Plasmodium falciparum PF3D7_1108700, DnaJ homolog subfamily C member 16 [Q8IIR6]

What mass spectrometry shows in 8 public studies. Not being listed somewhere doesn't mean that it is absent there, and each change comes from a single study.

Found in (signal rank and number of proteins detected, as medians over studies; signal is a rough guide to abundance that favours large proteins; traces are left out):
cultured cells  #240 of 3500 (3 studies, 170 to 440)
asexual blood stage (Plasmodium falciparum with Homo sapiens)  #360 of 5900 (1 study)
gametocytes  #420 of 4300 (1 study)
cultured cells (Plasmodium falciparum with Homo sapiens)  #380 of 2500 (1 study)
stage V gametocytes  #750 of 2300 (1 study)

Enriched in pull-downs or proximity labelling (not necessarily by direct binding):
PfSAMS-GFP-BirA pull-down vs wild-type NF54 control pull-down, in streptavidin pull-downs from schizont-stage Plasmodium falciparum NF54 parasites cultured in human erythrocytes: 2.1× (n=3)
HA-tagged PfRh5 pull-down vs untagged control, both DSP crosslinked, in anti-HA immunoprecipitates from saponin-lysed Plasmodium falciparum 3D7 schizonts grown in human erythrocytes: 3.7× (n=3)